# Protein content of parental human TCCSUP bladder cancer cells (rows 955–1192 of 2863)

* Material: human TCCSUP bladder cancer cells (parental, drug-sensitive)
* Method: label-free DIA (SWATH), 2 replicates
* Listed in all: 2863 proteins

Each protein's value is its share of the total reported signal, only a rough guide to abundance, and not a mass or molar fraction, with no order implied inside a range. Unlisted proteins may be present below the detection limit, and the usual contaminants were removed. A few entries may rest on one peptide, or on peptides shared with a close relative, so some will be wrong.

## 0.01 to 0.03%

* ABHD14B
* ACADM
* ACAT1
* ACTN4
* ACYP1
* ADPRS
* AKR7A2
* ALDOC
* ANXA4
* ANXA7
* AP3B1
* AP3M1
* APEX1
* AQR
* ARHGAP1
* ARPC2
* ATP1B3
* ATP6V0D1
* ATP6V1B2
* BGN
* BOP1
* BRIX1
* BSG
* CAPRIN1
* CARM1
* CASP7
* CBR3
* CCDC47
* CCN1
* CD36
* CEBPB
* CFL2
* CHAMP1
* CHCHD3
* CHMP2A
* CHMP4B
* CLIP1
* CNOT2
* COG2
* COL3A1
* COLGALT1
* COPS7A
* CRIP2
* CRKL
* CSDE1
* CTPS2
* CXorf38
* CYCS
* DARS1
* DBR1
* DCAF7
* DDOST
* DDX1
* DDX3X
* DIAPH2
* DNAJB4
* DUSP3
* ECHS1
* EEA1
* EIF2AK2
* EIF3L
* EIF4B
* EIF4G1
* EIF4G2
* ELOB
* ENOPH1
* EPRS1
* ETF1
* FAM114A2
* FKBP10
* FXR1
* GALK2
* GARS1
* GATAD2B
* GDAP2
* GID8
* GNA13
* GNB2
* GNB4
* GNPDA1
* GOLIM4
* GOSR1
* GOT1
* GSTK1
* HADH
* HEATR1
* HNRNPUL1
* HPRT1
* HSDL2
* HUWE1
* HYOU1
* ILKAP
* IMP3
* IPO4
* ITGA5
* KDM1A
* KPNB1
* LACTB2
* LAMTOR4
* LAP3
* LARS1
* LGALS3
* LMNB2
* LRPPRC
* MARS1
* METTL3
* MGAT1
* MMP12
* MOCS2
* MRPL12
* MRPL23
* MSH2
* MYH9
* MYO1B
* NAA10
* NACC1
* NAE1
* NARS1
* NDUFS2
* NDUFS3
* NIP7
* NLN
* NOB1
* NOC2L
* NOLC1
* NRDC
* NT5DC1
* NUDC
* NUDT19
* NUFIP2
* NUP155
* NUP54
* NUP98
* OGA
* OTUB1
* OTUD6B
* PARP4
* PDHA1
* PDLIM5
* PDS5A
* PDXDC1
* PDXK
* PEA15
* PEF1
* PEG10
* PFDN5
* PHF5A
* PHLDB1
* PICALM
* PLIN3
* PMM2
* POLR2H
* PPIC
* PPM1G
* PPP1R8
* PPP2R2A
* PPP6C
* PPP6R1
* PRKAA1
* PRPSAP2
* PRTFDC1
* PSMC4
* PSMC5
* PSMD11
* PSMD6
* PSMD8
* PSME1
* PSME2
* PSPC1
* PTPA
* PTRHD1
* QARS1
* RAC1
* RBM3
* RO60
* RPIA
* RPS27
* RPS6KA3
* RRP15
* SAE1
* SAFB2
* SAP18
* SEC31A
* SEPTIN9
* SF1
* SF3A1
* SF3A3
* SHMT2
* SLC1A5
* SLC30A1
* SLC44A2
* SMAP1
* SMC4
* SNAP29
* SNRNP40
* SNRNP70
* SNX17
* SORD
* SRP54
* SRP72
* SRRT
* SRSF5
* SSR4
* STAT1
* STX7
* SUGT1
* TARS1
* TBCB
* TBL3
* TCERG1
* TM9SF4
* TMED10
* TMED9
* TMOD3
* TMSB10
* TMSB4X
* TP53BP1
* TPR
* TRIM28
* TRMT1
* TTLL12
* UAP1L1
* UBA2
* UBA3
* UBE2C
* UBE2L3
* UBE2O
* UBE3A
* UFC1
* UNC45A
* UQCRH
* USP14
* VASP
* VPS26A
* WASF2
* WDR77
* YBX1
* ZC3HAV1